## Proteome of ventral mantle epithelium in the striped pyjama squid Sepioloidea lineolata (rows 1–232 of 1396)

The ventral mantle epithelium of the striped pyjama squid was dissected and analysed. The ventral mantle is where this slime-secreting bottletail squid carries its mantle glands. Proteins were matched to a species-specific transcriptome, so annotations rest on homology and some proteins are unnamed.

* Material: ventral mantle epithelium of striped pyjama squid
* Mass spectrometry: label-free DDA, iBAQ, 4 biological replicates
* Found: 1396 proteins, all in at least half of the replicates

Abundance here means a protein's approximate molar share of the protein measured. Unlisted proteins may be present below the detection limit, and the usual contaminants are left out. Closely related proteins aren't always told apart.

{"Gene or accession": "m.35342", "Name": "", "Abundance (%)": 27, "Found in": "4/4"}
{"Gene or accession": "m.49337", "Name": "Actin, adductor muscle", "Abundance (%)": 8.2, "Found in": "4/4"}
{"Gene or accession": "m.46709", "Name": "SUMO-activating enzyme subunit 2", "Abundance (%)": 3.8, "Found in": "4/4"}
{"Gene or accession": "m.46492", "Name": "", "Abundance (%)": 2.9, "Found in": "4/4"}
{"Gene or accession": "m.48832", "Name": "Arginine kinase", "Abundance (%)": 2.7, "Found in": "4/4"}
{"Gene or accession": "m.38353", "Name": "Myosin regulatory light chain LC-2, mantle muscle", "Abundance (%)": 2.6, "Found in": "4/4"}
{"Gene or accession": "m.47340", "Name": "Myosin heavy chain, striated muscle", "Abundance (%)": 2.4, "Found in": "4/4"}
{"Gene or accession": "m.41732", "Name": "Histone H2A", "Abundance (%)": 2.4, "Found in": "4/4"}
{"Gene or accession": "m.42557", "Name": "Tropomyosin-2", "Abundance (%)": 2.3, "Found in": "4/4"}
{"Gene or accession": "m.38678", "Name": "Myosin heavy chain, striated muscle", "Abundance (%)": 2.2, "Found in": "4/4"}
{"Gene or accession": "m.45451", "Name": "Myosin catalytic light chain LC-1, mantle muscle", "Abundance (%)": 1.5, "Found in": "4/4"}
{"Gene or accession": "m.30291", "Name": "Histone H4", "Abundance (%)": 1.3, "Found in": "4/4"}
{"Gene or accession": "m.29631", "Name": "", "Abundance (%)": 1.2, "Found in": "4/4"}
{"Gene or accession": "m.16675", "Name": "60 kDa neurofilament protein", "Abundance (%)": 1.1, "Found in": "4/4"}
{"Gene or accession": "m.38654", "Name": "Myosin heavy chain, striated muscle", "Abundance (%)": 1.1, "Found in": "4/4"}
{"Gene or accession": "m.41859", "Name": "Transgelin", "Abundance (%)": 1.1, "Found in": "4/4"}
{"Gene or accession": "m.46731", "Name": "Paramyosin", "Abundance (%)": 1, "Found in": "4/4"}
{"Gene or accession": "m.34797", "Name": "Histone H2B type 2-E", "Abundance (%)": 1, "Found in": "4/4"}
{"Gene or accession": "m.9495", "Name": "Putative aminopeptidase W07G4.4", "Abundance (%)": 0.91, "Found in": "4/4"}
{"Gene or accession": "m.24224", "Name": "CD109 antigen", "Abundance (%)": 0.89, "Found in": "4/4"}
{"Gene or accession": "m.19542", "Name": "Calmodulin", "Abundance (%)": 0.83, "Found in": "4/4"}
{"Gene or accession": "m.27226", "Name": "Actin, cytoplasmic 1", "Abundance (%)": 0.8, "Found in": "4/4"}
{"Gene or accession": "m.25938", "Name": "Tropomyosin-2", "Abundance (%)": 0.79, "Found in": "4/4"}
{"Gene or accession": "m.27182", "Name": "70 kDa neurofilament protein", "Abundance (%)": 0.74, "Found in": "4/4"}
{"Gene or accession": "m.17525", "Name": "Tropomyosin", "Abundance (%)": 0.71, "Found in": "4/4"}
{"Gene or accession": "m.9645", "Name": "Transgelin-3", "Abundance (%)": 0.65, "Found in": "4/4"}
{"Gene or accession": "m.30921", "Name": "Fructose-bisphosphate aldolase", "Abundance (%)": 0.56, "Found in": "4/4"}
{"Gene or accession": "m.29523", "Name": "Glyceraldehyde-3-phosphate dehydrogenase", "Abundance (%)": 0.54, "Found in": "4/4"}
{"Gene or accession": "m.20246", "Name": "Calmodulin", "Abundance (%)": 0.48, "Found in": "4/4"}
{"Gene or accession": "m.44541", "Name": "Gelsolin-like protein 2", "Abundance (%)": 0.48, "Found in": "4/4"}
{"Gene or accession": "m.36932", "Name": "Troponin C", "Abundance (%)": 0.47, "Found in": "4/4"}
{"Gene or accession": "m.30577", "Name": "Filamin-A", "Abundance (%)": 0.43, "Found in": "4/4"}
{"Gene or accession": "m.25941", "Name": "Tropomyosin-2", "Abundance (%)": 0.39, "Found in": "4/4"}
{"Gene or accession": "m.48437", "Name": "", "Abundance (%)": 0.38, "Found in": "4/4"}
{"Gene or accession": "m.44979", "Name": "Retinol dehydrogenase 12", "Abundance (%)": 0.38, "Found in": "4/4"}
{"Gene or accession": "m.8958", "Name": "Cartilage matrix protein", "Abundance (%)": 0.38, "Found in": "4/4"}
{"Gene or accession": "m.31746", "Name": "Tubulin beta chain", "Abundance (%)": 0.37, "Found in": "4/4"}
{"Gene or accession": "m.46423", "Name": "Angiopoietin-related protein 1", "Abundance (%)": 0.35, "Found in": "4/4"}
{"Gene or accession": "m.33884", "Name": "Glutathione S-transferase Mu 1", "Abundance (%)": 0.35, "Found in": "4/4"}
{"Gene or accession": "m.9324", "Name": "Histone H3", "Abundance (%)": 0.32, "Found in": "4/4"}
{"Gene or accession": "m.41544", "Name": "Alpha-actinin, sarcomeric", "Abundance (%)": 0.32, "Found in": "4/4"}
{"Gene or accession": "m.11902", "Name": "PDZ and LIM domain protein 1", "Abundance (%)": 0.32, "Found in": "4/4"}
{"Gene or accession": "m.33474", "Name": "", "Abundance (%)": 0.31, "Found in": "4/4"}
{"Gene or accession": "m.49867", "Name": "Myosin catalytic light chain LC-1, mantle muscle", "Abundance (%)": 0.29, "Found in": "4/4"}
{"Gene or accession": "m.46421", "Name": "Angiopoietin-related protein 1", "Abundance (%)": 0.29, "Found in": "4/4"}
{"Gene or accession": "m.34063", "Name": "Inter-alpha-trypsin inhibitor heavy chain H5", "Abundance (%)": 0.29, "Found in": "4/4"}
{"Gene or accession": "m.45375", "Name": "Troponin I", "Abundance (%)": 0.29, "Found in": "4/4"}
{"Gene or accession": "m.27234", "Name": "Collagen alpha-4(VI) chain", "Abundance (%)": 0.29, "Found in": "4/4"}
{"Gene or accession": "m.29630", "Name": "", "Abundance (%)": 0.28, "Found in": "4/4"}
{"Gene or accession": "m.15335", "Name": "Calmodulin-2", "Abundance (%)": 0.27, "Found in": "4/4"}
{"Gene or accession": "m.24902", "Name": "Enolase", "Abundance (%)": 0.26, "Found in": "4/4"}
{"Gene or accession": "m.45201", "Name": "Calponin homolog OV9M", "Abundance (%)": 0.25, "Found in": "4/4"}
{"Gene or accession": "m.48104", "Name": "Filamin-A", "Abundance (%)": 0.25, "Found in": "4/4"}
{"Gene or accession": "m.27238", "Name": "Collagen alpha-6(VI) chain", "Abundance (%)": 0.24, "Found in": "4/4"}
{"Gene or accession": "m.33996", "Name": "Calcium-transporting ATPase sarcoplasmic/endoplasmic reticulum type", "Abundance (%)": 0.24, "Found in": "4/4"}
{"Gene or accession": "m.41599", "Name": "Barrier-to-autointegration factor", "Abundance (%)": 0.22, "Found in": "4/4"}
{"Gene or accession": "m.46067", "Name": "Troponin T, skeletal muscle", "Abundance (%)": 0.21, "Found in": "4/4"}
{"Gene or accession": "m.25504", "Name": "Malate dehydrogenase, mitochondrial", "Abundance (%)": 0.21, "Found in": "4/4"}
{"Gene or accession": "m.44033", "Name": "Calponin-1", "Abundance (%)": 0.21, "Found in": "4/4"}
{"Gene or accession": "m.13674", "Name": "Annexin A7", "Abundance (%)": 0.21, "Found in": "4/4"}
{"Gene or accession": "m.42155", "Name": "Cartilage matrix protein", "Abundance (%)": 0.2, "Found in": "4/4"}
{"Gene or accession": "m.45915", "Name": "Tubulin alpha-1A chain", "Abundance (%)": 0.19, "Found in": "4/4"}
{"Gene or accession": "m.23751", "Name": "Probable phosphoglycerate mutase", "Abundance (%)": 0.19, "Found in": "4/4"}
{"Gene or accession": "m.12553", "Name": "Histone H1.0", "Abundance (%)": 0.17, "Found in": "4/4"}
{"Gene or accession": "m.50204", "Name": "", "Abundance (%)": 0.17, "Found in": "4/4"}
{"Gene or accession": "m.50409", "Name": "Galectin-6", "Abundance (%)": 0.17, "Found in": "4/4"}
{"Gene or accession": "m.19234", "Name": "Triosephosphate isomerase B", "Abundance (%)": 0.17, "Found in": "4/4"}
{"Gene or accession": "m.37066", "Name": "Calpain-9", "Abundance (%)": 0.16, "Found in": "4/4"}
{"Gene or accession": "m.16672", "Name": "ATP synthase subunit beta, mitochondrial", "Abundance (%)": 0.16, "Found in": "4/4"}
{"Gene or accession": "m.27935", "Name": "Glycogenin-1", "Abundance (%)": 0.16, "Found in": "4/4"}
{"Gene or accession": "m.36074", "Name": "Opine dehydrogenase {ECO:0000303", "Abundance (%)": 0.15, "Found in": "4/4"}
{"Gene or accession": "m.31208", "Name": "Collagen alpha-2(IV) chain", "Abundance (%)": 0.15, "Found in": "4/4"}
{"Gene or accession": "m.47529", "Name": "Myophilin", "Abundance (%)": 0.15, "Found in": "4/4"}
{"Gene or accession": "m.48888", "Name": "Calmodulin", "Abundance (%)": 0.15, "Found in": "4/4"}
{"Gene or accession": "m.61087", "Name": "Probable glutathione S-transferase", "Abundance (%)": 0.15, "Found in": "4/4"}
{"Gene or accession": "m.12579", "Name": "", "Abundance (%)": 0.14, "Found in": "4/4"}
{"Gene or accession": "m.45249", "Name": "", "Abundance (%)": 0.14, "Found in": "4/4"}
{"Gene or accession": "m.14365", "Name": "Gastrotropin", "Abundance (%)": 0.14, "Found in": "4/4"}
{"Gene or accession": "m.40463", "Name": "Protein-glutamine gamma-glutamyltransferase K", "Abundance (%)": 0.14, "Found in": "4/4"}
{"Gene or accession": "m.34847", "Name": "Glyceraldehyde-3-phosphate dehydrogenase", "Abundance (%)": 0.13, "Found in": "4/4"}
{"Gene or accession": "m.50644", "Name": "Protein hu-li tai shao", "Abundance (%)": 0.12, "Found in": "4/4"}
{"Gene or accession": "m.46098", "Name": "ADP,ATP carrier protein", "Abundance (%)": 0.12, "Found in": "4/4"}
{"Gene or accession": "m.46419", "Name": "Angiopoietin-related protein 1", "Abundance (%)": 0.12, "Found in": "4/4"}
{"Gene or accession": "m.28728", "Name": "Myosin-2 essential light chain", "Abundance (%)": 0.12, "Found in": "4/4"}
{"Gene or accession": "m.37589", "Name": "Peptidyl-prolyl cis-trans isomerase", "Abundance (%)": 0.11, "Found in": "4/4"}
{"Gene or accession": "m.61866", "Name": "16 kDa calcium-binding protein", "Abundance (%)": 0.11, "Found in": "4/4"}
{"Gene or accession": "m.38648", "Name": "Serotransferrin", "Abundance (%)": 0.11, "Found in": "4/4"}
{"Gene or accession": "m.56068", "Name": "Basement membrane-specific heparan sulfate proteoglycan core protein", "Abundance (%)": 0.11, "Found in": "4/4"}
{"Gene or accession": "m.43084", "Name": "Tubulin beta chain", "Abundance (%)": 0.1, "Found in": "4/4"}
{"Gene or accession": "m.42172", "Name": "Kyphoscoliosis peptidase", "Abundance (%)": 0.099, "Found in": "4/4"}
{"Gene or accession": "m.47680", "Name": "Spectrin beta chain", "Abundance (%)": 0.096, "Found in": "4/4"}
{"Gene or accession": "m.15336", "Name": "Calmodulin", "Abundance (%)": 0.096, "Found in": "4/4"}
{"Gene or accession": "m.47918", "Name": "Spectrin alpha chain", "Abundance (%)": 0.095, "Found in": "4/4"}
{"Gene or accession": "m.42784", "Name": "Elongation factor 1-alpha", "Abundance (%)": 0.094, "Found in": "4/4"}
{"Gene or accession": "m.29775", "Name": "Annexin A7", "Abundance (%)": 0.091, "Found in": "4/4"}
{"Gene or accession": "m.31806", "Name": "Neutral protease", "Abundance (%)": 0.09, "Found in": "4/4"}
{"Gene or accession": "m.3898", "Name": "Histidine triad nucleotide-binding protein 2, mitochondrial", "Abundance (%)": 0.087, "Found in": "4/4"}
{"Gene or accession": "m.42695", "Name": "Lamin-B1", "Abundance (%)": 0.087, "Found in": "4/4"}
{"Gene or accession": "m.15264", "Name": "Major egg antigen", "Abundance (%)": 0.086, "Found in": "4/4"}
{"Gene or accession": "m.6585", "Name": "Basement membrane-specific heparan sulfate proteoglycan core protein", "Abundance (%)": 0.086, "Found in": "4/4"}
{"Gene or accession": "m.45955", "Name": "", "Abundance (%)": 0.082, "Found in": "4/4"}
{"Gene or accession": "m.41450", "Name": "Calpain-A", "Abundance (%)": 0.08, "Found in": "4/4"}
{"Gene or accession": "m.49536", "Name": "DnaJ homolog subfamily C member 13", "Abundance (%)": 0.08, "Found in": "4/4"}
{"Gene or accession": "m.44789", "Name": "Synaptic vesicle membrane protein VAT-1 homolog-like", "Abundance (%)": 0.079, "Found in": "4/4"}
{"Gene or accession": "m.34604", "Name": "Collagen alpha-1(II) chain", "Abundance (%)": 0.078, "Found in": "4/4"}
{"Gene or accession": "m.32567", "Name": "14-3-3 protein epsilon", "Abundance (%)": 0.076, "Found in": "4/4"}
{"Gene or accession": "m.50492", "Name": "", "Abundance (%)": 0.075, "Found in": "4/4"}
{"Gene or accession": "m.27463", "Name": "Peroxiredoxin-6", "Abundance (%)": 0.075, "Found in": "4/4"}
{"Gene or accession": "m.26100", "Name": "Inosine-uridine preferring nucleoside hydrolase", "Abundance (%)": 0.074, "Found in": "4/4"}
{"Gene or accession": "m.33457", "Name": "Voltage-dependent anion-selective channel protein 2", "Abundance (%)": 0.074, "Found in": "4/4"}
{"Gene or accession": "m.45964", "Name": "", "Abundance (%)": 0.073, "Found in": "4/4"}
{"Gene or accession": "m.17496", "Name": "Peptidase inhibitor 15", "Abundance (%)": 0.073, "Found in": "4/4"}
{"Gene or accession": "m.50786", "Name": "Lysosomal aspartic protease", "Abundance (%)": 0.072, "Found in": "4/4"}
{"Gene or accession": "m.33630", "Name": "Poly(rC)-binding protein 3", "Abundance (%)": 0.072, "Found in": "4/4"}
{"Gene or accession": "m.30062", "Name": "Receptor expression-enhancing protein 5", "Abundance (%)": 0.071, "Found in": "4/4"}
{"Gene or accession": "m.56333", "Name": "Paramyosin", "Abundance (%)": 0.07, "Found in": "4/4"}
{"Gene or accession": "m.27152", "Name": "PDZ and LIM domain protein Zasp", "Abundance (%)": 0.07, "Found in": "4/4"}
{"Gene or accession": "m.7049", "Name": "Aspartate aminotransferase, mitochondrial", "Abundance (%)": 0.07, "Found in": "4/4"}
{"Gene or accession": "m.26744", "Name": "Opioid growth factor receptor", "Abundance (%)": 0.069, "Found in": "4/4"}
{"Gene or accession": "m.29158", "Name": "Glycogen phosphorylase, muscle form", "Abundance (%)": 0.068, "Found in": "4/4"}
{"Gene or accession": "m.44487", "Name": "Band 4.1-like protein 3", "Abundance (%)": 0.068, "Found in": "4/4"}
{"Gene or accession": "m.39483", "Name": "Nucleoside diphosphate kinase {ECO:0000255", "Abundance (%)": 0.067, "Found in": "4/4"}
{"Gene or accession": "m.23264", "Name": "Collagen alpha-1(XII) chain", "Abundance (%)": 0.067, "Found in": "4/4"}
{"Gene or accession": "m.41398", "Name": "Major egg antigen", "Abundance (%)": 0.064, "Found in": "4/4"}
{"Gene or accession": "m.35565", "Name": "Isocitrate dehydrogenase", "Abundance (%)": 0.064, "Found in": "4/4"}
{"Gene or accession": "m.36599", "Name": "Tropomodulin-1", "Abundance (%)": 0.064, "Found in": "4/4"}
{"Gene or accession": "m.50479", "Name": "Thioredoxin-1", "Abundance (%)": 0.063, "Found in": "4/4"}
{"Gene or accession": "m.47595", "Name": "Phosphoglycerate kinase 1", "Abundance (%)": 0.061, "Found in": "4/4"}
{"Gene or accession": "m.47266", "Name": "70 kDa neurofilament protein", "Abundance (%)": 0.061, "Found in": "4/4"}
{"Gene or accession": "m.54941", "Name": "", "Abundance (%)": 0.061, "Found in": "4/4"}
{"Gene or accession": "m.44358", "Name": "Collagen alpha-1(XI) chain", "Abundance (%)": 0.06, "Found in": "4/4"}
{"Gene or accession": "m.30460", "Name": "Retinol dehydrogenase 13", "Abundance (%)": 0.059, "Found in": "4/4"}
{"Gene or accession": "m.37575", "Name": "Heat shock cognate 71 kDa protein", "Abundance (%)": 0.058, "Found in": "4/4"}
{"Gene or accession": "m.29305", "Name": "Melanotransferrin", "Abundance (%)": 0.058, "Found in": "4/4"}
{"Gene or accession": "m.20725", "Name": "Plastin-2", "Abundance (%)": 0.058, "Found in": "4/4"}
{"Gene or accession": "m.23017", "Name": "Protein deglycase DJ-1 {ECO:0000303", "Abundance (%)": 0.057, "Found in": "4/4"}
{"Gene or accession": "m.23674", "Name": "Pyruvate kinase PKM", "Abundance (%)": 0.056, "Found in": "4/4"}
{"Gene or accession": "m.16875", "Name": "Tubulointerstitial nephritis antigen-like", "Abundance (%)": 0.056, "Found in": "4/4"}
{"Gene or accession": "m.45896", "Name": "Tubulin alpha-1D chain", "Abundance (%)": 0.055, "Found in": "4/4"}
{"Gene or accession": "m.20963", "Name": "Dihydropyrimidinase", "Abundance (%)": 0.055, "Found in": "4/4"}
{"Gene or accession": "m.36333", "Name": "Basement membrane-specific heparan sulfate proteoglycan core protein", "Abundance (%)": 0.054, "Found in": "4/4"}
{"Gene or accession": "m.17290", "Name": "ADP-sugar pyrophosphatase", "Abundance (%)": 0.054, "Found in": "4/4"}
{"Gene or accession": "m.24700", "Name": "ATP synthase subunit alpha, mitochondrial", "Abundance (%)": 0.053, "Found in": "4/4"}
{"Gene or accession": "m.13187", "Name": "Thymidylate kinase", "Abundance (%)": 0.053, "Found in": "4/4"}
{"Gene or accession": "m.9477", "Name": "Malate dehydrogenase, cytoplasmic", "Abundance (%)": 0.052, "Found in": "4/4"}
{"Gene or accession": "m.28160", "Name": "Inter-alpha-trypsin inhibitor heavy chain H6", "Abundance (%)": 0.051, "Found in": "4/4"}
{"Gene or accession": "m.3302", "Name": "Basement membrane-specific heparan sulfate proteoglycan core protein", "Abundance (%)": 0.051, "Found in": "4/4"}
{"Gene or accession": "m.18855", "Name": "Flotillin-2", "Abundance (%)": 0.049, "Found in": "4/4"}
{"Gene or accession": "m.50544", "Name": "Bifunctional glutamate/proline--tRNA ligase", "Abundance (%)": 0.049, "Found in": "4/4"}
{"Gene or accession": "m.46097", "Name": "Leukotriene A-4 hydrolase", "Abundance (%)": 0.048, "Found in": "4/4"}
{"Gene or accession": "m.39770", "Name": "Guanine nucleotide-binding protein subunit beta", "Abundance (%)": 0.048, "Found in": "4/4"}
{"Gene or accession": "m.19894", "Name": "Citrate synthase, mitochondrial", "Abundance (%)": 0.048, "Found in": "4/4"}
{"Gene or accession": "m.45051", "Name": "Gelsolin-like protein 2", "Abundance (%)": 0.047, "Found in": "4/4"}
{"Gene or accession": "m.49664", "Name": "Ankyrin-2", "Abundance (%)": 0.047, "Found in": "4/4"}
{"Gene or accession": "m.48793", "Name": "Twitchin {ECO:0000303", "Abundance (%)": 0.047, "Found in": "4/4"}
{"Gene or accession": "m.50208", "Name": "", "Abundance (%)": 0.046, "Found in": "4/4"}
{"Gene or accession": "m.20070", "Name": "Xaa-Pro dipeptidase", "Abundance (%)": 0.046, "Found in": "4/4"}
{"Gene or accession": "m.21801", "Name": "RNA-binding protein cabeza", "Abundance (%)": 0.046, "Found in": "3/4"}
{"Gene or accession": "m.51437", "Name": "Cofilin", "Abundance (%)": 0.046, "Found in": "4/4"}
{"Gene or accession": "m.10145", "Name": "Aspartate aminotransferase, cytoplasmic", "Abundance (%)": 0.045, "Found in": "4/4"}
{"Gene or accession": "m.30113", "Name": "14-3-3 protein zeta", "Abundance (%)": 0.045, "Found in": "4/4"}
{"Gene or accession": "m.39921", "Name": "", "Abundance (%)": 0.045, "Found in": "4/4"}
{"Gene or accession": "m.47078", "Name": "Universal stress protein in QAH/OAS sulfhydrylase 3'region", "Abundance (%)": 0.045, "Found in": "4/4"}
{"Gene or accession": "m.57737", "Name": "", "Abundance (%)": 0.044, "Found in": "4/4"}
{"Gene or accession": "m.47396", "Name": "ADP-ribosylation factor 2", "Abundance (%)": 0.044, "Found in": "4/4"}
{"Gene or accession": "m.14476", "Name": "Glutaredoxin-1", "Abundance (%)": 0.043, "Found in": "4/4"}
{"Gene or accession": "m.20029", "Name": "Glucose-6-phosphate isomerase {ECO:0000250", "Abundance (%)": 0.043, "Found in": "4/4"}
{"Gene or accession": "m.3308", "Name": "", "Abundance (%)": 0.043, "Found in": "4/4"}
{"Gene or accession": "m.44139", "Name": "Fibrinogen-like protein 1", "Abundance (%)": 0.043, "Found in": "4/4"}
{"Gene or accession": "m.17759", "Name": "Peptidoglycan recognition protein", "Abundance (%)": 0.042, "Found in": "4/4"}
{"Gene or accession": "m.36840", "Name": "", "Abundance (%)": 0.042, "Found in": "4/4"}
{"Gene or accession": "m.47349", "Name": "Myosin heavy chain, striated muscle", "Abundance (%)": 0.041, "Found in": "4/4"}
{"Gene or accession": "m.35293", "Name": "Protein-glutamine gamma-glutamyltransferase K", "Abundance (%)": 0.041, "Found in": "4/4"}
{"Gene or accession": "m.2711", "Name": "", "Abundance (%)": 0.041, "Found in": "4/4"}
{"Gene or accession": "m.34200", "Name": "Gelsolin-like protein 2", "Abundance (%)": 0.04, "Found in": "4/4"}
{"Gene or accession": "m.21177", "Name": "14-3-3 protein epsilon", "Abundance (%)": 0.04, "Found in": "4/4"}
{"Gene or accession": "m.41901", "Name": "Adenylate kinase isoenzyme 5", "Abundance (%)": 0.039, "Found in": "4/4"}
{"Gene or accession": "m.31357", "Name": "Scavenger receptor cysteine-rich domain superfamily protein {ECO:0000312", "Abundance (%)": 0.039, "Found in": "4/4"}
{"Gene or accession": "m.25899", "Name": "Uncharacterized protein ZK1073.1", "Abundance (%)": 0.039, "Found in": "4/4"}
{"Gene or accession": "m.46909", "Name": "Apolipophorins", "Abundance (%)": 0.039, "Found in": "4/4"}
{"Gene or accession": "m.1896", "Name": "", "Abundance (%)": 0.039, "Found in": "4/4"}
{"Gene or accession": "m.18681", "Name": "Opioid growth factor receptor-like protein 1", "Abundance (%)": 0.039, "Found in": "4/4"}
{"Gene or accession": "m.41250", "Name": "Deoxynucleoside triphosphate triphosphohydrolase SAMHD1", "Abundance (%)": 0.038, "Found in": "4/4"}
{"Gene or accession": "m.18949", "Name": "Protein disulfide-isomerase", "Abundance (%)": 0.038, "Found in": "4/4"}
{"Gene or accession": "m.13917", "Name": "Myophilin", "Abundance (%)": 0.038, "Found in": "4/4"}
{"Gene or accession": "m.28766", "Name": "PDZ and LIM domain protein Zasp", "Abundance (%)": 0.037, "Found in": "4/4"}
{"Gene or accession": "m.30328", "Name": "Microtubule-associated protein RP/EB family member 1", "Abundance (%)": 0.037, "Found in": "4/4"}
{"Gene or accession": "m.15211", "Name": "Histone H2A.V", "Abundance (%)": 0.037, "Found in": "4/4"}
{"Gene or accession": "m.29354", "Name": "Ras-related protein Rab-1A", "Abundance (%)": 0.037, "Found in": "4/4"}
{"Gene or accession": "m.38495", "Name": "Collagen alpha-1(I) chain", "Abundance (%)": 0.036, "Found in": "4/4"}
{"Gene or accession": "m.24465", "Name": "Ras-related protein Rap-1b", "Abundance (%)": 0.036, "Found in": "4/4"}
{"Gene or accession": "m.33328", "Name": "Fatty acid-binding protein homolog 9", "Abundance (%)": 0.036, "Found in": "4/4"}
{"Gene or accession": "m.19144", "Name": "Hephaestin-like protein {ECO:0000303", "Abundance (%)": 0.036, "Found in": "4/4"}
{"Gene or accession": "m.39355", "Name": "", "Abundance (%)": 0.036, "Found in": "4/4"}
{"Gene or accession": "m.29866", "Name": "Putative uncharacterized oxidoreductase YDR541C", "Abundance (%)": 0.035, "Found in": "4/4"}
{"Gene or accession": "m.25183", "Name": "Neuroendocrine convertase 1", "Abundance (%)": 0.035, "Found in": "4/4"}
{"Gene or accession": "m.25471", "Name": "Aquaporin-4", "Abundance (%)": 0.034, "Found in": "4/4"}
{"Gene or accession": "m.24376", "Name": "Vesicle-associated membrane protein/synaptobrevin-binding protein", "Abundance (%)": 0.034, "Found in": "4/4"}
{"Gene or accession": "m.27455", "Name": "Sodium/calcium exchanger 2", "Abundance (%)": 0.033, "Found in": "4/4"}
{"Gene or accession": "m.32253", "Name": "Titin", "Abundance (%)": 0.033, "Found in": "3/4"}
{"Gene or accession": "m.27057", "Name": "Peroxiredoxin 1", "Abundance (%)": 0.031, "Found in": "4/4"}
{"Gene or accession": "m.16279", "Name": "PDZ and LIM domain protein 1", "Abundance (%)": 0.031, "Found in": "4/4"}
{"Gene or accession": "m.39252", "Name": "Muscle LIM protein Mlp84B", "Abundance (%)": 0.031, "Found in": "4/4"}
{"Gene or accession": "m.45959", "Name": "", "Abundance (%)": 0.031, "Found in": "4/4"}
{"Gene or accession": "m.20475", "Name": "Moesin", "Abundance (%)": 0.03, "Found in": "4/4"}
{"Gene or accession": "m.11591", "Name": "Rab GDP dissociation inhibitor alpha", "Abundance (%)": 0.03, "Found in": "4/4"}
{"Gene or accession": "m.50503", "Name": "", "Abundance (%)": 0.03, "Found in": "4/4"}
{"Gene or accession": "m.27871", "Name": "ATP-dependent 6-phosphofructokinase, platelet type {ECO:0000255", "Abundance (%)": 0.03, "Found in": "4/4"}
{"Gene or accession": "m.23867", "Name": "Kyphoscoliosis peptidase", "Abundance (%)": 0.03, "Found in": "4/4"}
{"Gene or accession": "m.10911", "Name": "40S ribosomal protein S15", "Abundance (%)": 0.03, "Found in": "4/4"}
{"Gene or accession": "m.30758", "Name": "", "Abundance (%)": 0.03, "Found in": "4/4"}
{"Gene or accession": "m.24661", "Name": "Tropomyosin-2", "Abundance (%)": 0.03, "Found in": "4/4"}
{"Gene or accession": "m.20847", "Name": "ATP synthase subunit d, mitochondrial", "Abundance (%)": 0.03, "Found in": "4/4"}
{"Gene or accession": "m.29763", "Name": "Glutathione S-transferase A", "Abundance (%)": 0.03, "Found in": "4/4"}
{"Gene or accession": "m.38140", "Name": "E3 ubiquitin-protein ligase mib1", "Abundance (%)": 0.029, "Found in": "4/4"}
{"Gene or accession": "m.48290", "Name": "P-selectin", "Abundance (%)": 0.029, "Found in": "4/4"}
{"Gene or accession": "m.39608", "Name": "Inter-alpha-trypsin inhibitor heavy chain H3", "Abundance (%)": 0.029, "Found in": "4/4"}
{"Gene or accession": "m.62052", "Name": "ATP synthase F(0) complex subunit B1, mitochondrial", "Abundance (%)": 0.029, "Found in": "4/4"}
{"Gene or accession": "m.46154", "Name": "Succinyl-CoA ligase", "Abundance (%)": 0.029, "Found in": "4/4"}
{"Gene or accession": "m.21138", "Name": "", "Abundance (%)": 0.029, "Found in": "4/4"}
{"Gene or accession": "m.37160", "Name": "Heterogeneous nuclear ribonucleoprotein U-like protein 1", "Abundance (%)": 0.029, "Found in": "4/4"}
{"Gene or accession": "m.42275", "Name": "Heterogeneous nuclear ribonucleoprotein D0", "Abundance (%)": 0.028, "Found in": "4/4"}
{"Gene or accession": "m.18089", "Name": "", "Abundance (%)": 0.027, "Found in": "4/4"}
{"Gene or accession": "m.13680", "Name": "Actin-interacting protein 1", "Abundance (%)": 0.027, "Found in": "4/4"}
{"Gene or accession": "m.14182", "Name": "Cytochrome c oxidase subunit 5B, mitochondrial", "Abundance (%)": 0.027, "Found in": "4/4"}
{"Gene or accession": "m.6566", "Name": "Eukaryotic translation initiation factor 3 subunit H {ECO:0000255", "Abundance (%)": 0.027, "Found in": "4/4"}
{"Gene or accession": "m.18708", "Name": "Protein disulfide-isomerase A3", "Abundance (%)": 0.026, "Found in": "4/4"}
{"Gene or accession": "m.50212", "Name": "", "Abundance (%)": 0.026, "Found in": "4/4"}
{"Gene or accession": "m.40252", "Name": "Tubulin alpha-1B chain", "Abundance (%)": 0.026, "Found in": "4/4"}
{"Gene or accession": "m.35566", "Name": "Collagen alpha-2(IV) chain", "Abundance (%)": 0.026, "Found in": "4/4"}
{"Gene or accession": "m.15277", "Name": "S-formylglutathione hydrolase", "Abundance (%)": 0.026, "Found in": "4/4"}
{"Gene or accession": "m.17293", "Name": "Matrix metalloproteinase-19", "Abundance (%)": 0.025, "Found in": "4/4"}

A single unannotated protein stands well above everything else in abundance. It is followed by actin and a protein annotated as SUMO-activating enzyme subunit 2, though homology names in this species may be unreliable. Abundant myosins, tropomyosin and paramyosin suggest that the dissected epithelium includes some underlying muscle.